Title: Streptomyces coelicolor SCO1410, GntR-family transcriptional regulator

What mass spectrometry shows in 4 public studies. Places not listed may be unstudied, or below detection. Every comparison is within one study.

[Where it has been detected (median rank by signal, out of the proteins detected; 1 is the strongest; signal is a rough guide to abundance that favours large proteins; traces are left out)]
cultured cells [rank 980 of 1900 (4 studies, 340 to 1400)]

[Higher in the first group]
mycelium of Streptomyces coelicolor M1152 from batch fermentations; 65 h vs 33 h after inoculation (after vs before phosphate depletion): 1.7-fold (n=3)

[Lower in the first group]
Streptomyces coelicolor colonies grown on SFM agar; strain 9H1A vs wild type: 1.7-fold (n=3)